# COASY Coenzyme A synthase, Oryctolagus cuniculus

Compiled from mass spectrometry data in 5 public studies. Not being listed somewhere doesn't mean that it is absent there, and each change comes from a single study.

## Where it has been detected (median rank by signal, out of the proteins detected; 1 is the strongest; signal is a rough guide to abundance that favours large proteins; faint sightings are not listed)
* liver	#280 of 800 (3 studies, 270 to 380)
* liver (Oryctolagus cuniculus with Rabbit haemorrhagic disease virus)	#410 of 1200 (1 study)
* heart left ventricle	#1700 of 4300 (1 study)

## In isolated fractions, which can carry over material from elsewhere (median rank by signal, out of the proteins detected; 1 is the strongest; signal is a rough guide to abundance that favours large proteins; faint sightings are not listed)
* sperm, membranes	#160 of 680 (1 study)